Proteome changes in human HaCaT keratinocytes after stable shRNA knockdown of filaggrin

Filaggrin (FLG) is a structural protein of the upper epidermis that aggregates keratin filaments and is broken down into natural moisturising factors. Loss-of-function FLG mutations are the strongest genetic risk factor for atopic dermatitis and cause ichthyosis vulgaris. Here, HaCaT keratinocytes stably expressing a lentiviral shRNA against FLG were compared with HaCaT cells carrying a scrambled control shRNA. Both lines were grown for three days in medium depleted of serum vesicles.

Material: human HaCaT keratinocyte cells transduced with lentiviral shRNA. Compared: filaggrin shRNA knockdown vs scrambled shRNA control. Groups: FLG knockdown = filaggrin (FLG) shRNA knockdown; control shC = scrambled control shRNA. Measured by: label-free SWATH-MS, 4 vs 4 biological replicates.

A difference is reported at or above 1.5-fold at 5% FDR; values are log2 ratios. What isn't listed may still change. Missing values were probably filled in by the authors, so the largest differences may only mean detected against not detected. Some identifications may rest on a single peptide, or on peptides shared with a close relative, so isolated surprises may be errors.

Of 940 proteins tested, 32 were higher and 27 lower in “FLG knockdown” than in “control shC”.

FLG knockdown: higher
NDUFS1 (NADH-ubiquinone oxidoreductase 75 kDa subunit, mitochondrial) | +2.6, 4/4 agree, q=0.0006
KRT4 (Keratin, type II cytoskeletal 4) | +2.1, 4/4 agree, q=2e-05
KRT13 (Keratin, type I cytoskeletal 13) | +1.9, 4/4 agree, q=4e-05
KRT5 (Keratin, type II cytoskeletal 5) | +1.5, 4/4 agree, q=9e-06
KRT15 (Keratin, type I cytoskeletal 15) | +1.5, 4/4 agree, q=2e-06
VSNL1 (Visinin-like protein 1) | +1.1, 4/4 agree, q=0.006
KRT14 (Keratin, type I cytoskeletal 14) | +1.1, 4/4 agree, q=0.0002
CTSB (Cathepsin B) | +1.1, 4/4 agree, q=0.0009
ADAR (Double-stranded RNA-specific adenosine deaminase) | +1.0, 4/4 agree, q=0.007
IFI16 (Gamma-interferon-inducible protein 16) | +1.0, 4/4 agree, q=0.0005
CA2 (Carbonic anhydrase 2) | +1.0, 4/4 agree, q=1e-05
PDCD4 (Programmed cell death protein 4) | +0.9, 4/4 agree, q=0.0006
ADIRF (Adipogenesis regulatory factor) | +0.9, 4/4 agree, q=0.005
NHERF1 (Na(+)/H(+) exchange regulatory cofactor NHE-RF1) | +0.8, 4/4 agree, q=0.02
SERPINB13 (Serpin B13) | +0.8, 4/4 agree, q=0.0006
H2AX (Histone H2AX) | +0.8, 4/4 agree, q=0.02
TKFC (Triokinase/FMN cyclase) | +0.8, 4/4 agree, q=0.03
LGALS3BP (Galectin-3-binding protein) | +0.8, 4/4 agree, q=0.0004
HP1BP3 (Heterochromatin protein 1-binding protein 3) | +0.8, 4/4 agree, q=0.002
PRXL2A (Peroxiredoxin-like 2A) | +0.8, 4/4 agree, q=0.0002
ALDH3A2 (Aldehyde dehydrogenase family 3 member A2) | +0.7, 4/4 agree, q=0.02
LMNB1 (Lamin-B1) | +0.7, 4/4 agree, q=0.001
HADHA (Trifunctional enzyme subunit alpha, mitochondrial) | +0.7, 4/4 agree, q=0.0002
GTF2I (General transcription factor II-I) | +0.6, 4/4 agree, q=0.05
HADHB (Trifunctional enzyme subunit beta, mitochondrial) | +0.6, 4/4 agree, q=0.0002
KRT6A (Keratin, type II cytoskeletal 6A) | +0.6, 4/4 agree, q=0.0009
LRPPRC (Leucine-rich PPR motif-containing protein, mitochondrial) | +0.6, 4/4 agree, q=0.0008
PKP1 (Plakophilin-1) | +0.6, 4/4 agree, q=0.02
ATP1B3 (Sodium/potassium-transporting ATPase subunit beta-3) | +0.6, 4/4 agree, q=0.001
PTMA (Prothymosin alpha) | +0.6, 4/4 agree, q=0.004
COX5B (Cytochrome c oxidase subunit 5B, mitochondrial) | +0.6, 4/4 agree, q=0.05
IARS2 (Isoleucine--tRNA ligase, mitochondrial) | +0.6, 4/4 agree, q=0.001

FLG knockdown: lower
SERPINB2 (Plasminogen activator inhibitor 2) | -2.5, 4/4 agree, q=5e-06
SQSTM1 (Sequestosome-1) | -1.6, 4/4 agree, q=0.0004
TPM1 (Tropomyosin alpha-1 chain) | -1.4, 4/4 agree, q=0.001
SMC2 (Structural maintenance of chromosomes protein 2) | -1.2, 4/4 agree, q=0.01
NUTF2 (Nuclear transport factor 2) | -1.2, 4/4 agree, q=0.03
IFITM3 (Interferon-induced transmembrane protein 3) | -1.0, 4/4 agree, q=0.0003
CTSD (Cathepsin D) | -1.0, 4/4 agree, q=0.0005
SLC2A1 (Solute carrier family 2, facilitated glucose transporter member 1) | -0.9, 4/4 agree, q=0.001
KRT18 (Keratin, type I cytoskeletal 18) | -0.9, 4/4 agree, q=4e-05
FLNA (Filamin-A) | -0.9, 4/4 agree, q=0.003
FAM98B (Protein FAM98B) | -0.9, 4/4 agree, q=0.01
AK1 (Adenylate kinase isoenzyme 1) | -0.8, 4/4 agree, q=0.0004
ACTBL2 (Beta-actin-like protein 2) | -0.8, 4/4 agree, q=0.02
ANXA3 (Annexin A3) | -0.8, 4/4 agree, q=0.001
ACSL3 (Fatty acid CoA ligase Acsl3) | -0.8, 4/4 agree, q=0.0001
PSMB6 (Proteasome subunit beta type-6) | -0.7, 4/4 agree, q=0.03
SARS1 (Serine--tRNA ligase, cytoplasmic) | -0.7, 4/4 agree, q=0.0006
OAT (Ornithine aminotransferase, mitochondrial) | -0.7, 4/4 agree, q=0.003
TACSTD2 (Tumor-associated calcium signal transducer 2) | -0.7, 4/4 agree, q=0.001
DPYSL2 (Dihydropyrimidinase-related protein 2) | -0.7, 4/4 agree, q=0.04
CAVIN3 (Caveolae-associated protein 3) | -0.6, 4/4 agree, q=0.04
APMAP (Adipocyte plasma membrane-associated protein) | -0.6, 4/4 agree, q=0.01
LGALS1 (Galectin-1) | -0.6, 4/4 agree, q=0.002
ACTN1 (Alpha-actinin-1) | -0.6, 4/4 agree, q=0.002
RCN1 (Reticulocalbin-1) | -0.6, 4/4 agree, q=0.007
VCL (Vinculin) | -0.6, 4/4 agree, q=0.03
TES (Testin) | -0.6, 4/4 agree, q=0.01

Several keratins rise in the knockdown cells: KRT4 and KRT13, a pair typical of non-cornified stratified epithelia, and the basal keratins KRT5, KRT14 and KRT15, while simple-epithelial KRT18 falls. Among the decreases are plasminogen activator inhibitor 2 (SERPINB2), sequestosome-1 and the fatty acid CoA ligase ACSL3, which fits a proposed shift in lipid metabolism. The two lines were made by separate lentiviral transductions, so some differences may reflect drift between the stable lines or off-target effects of the shRNA, and HaCaT cells express little filaggrin in submerged culture.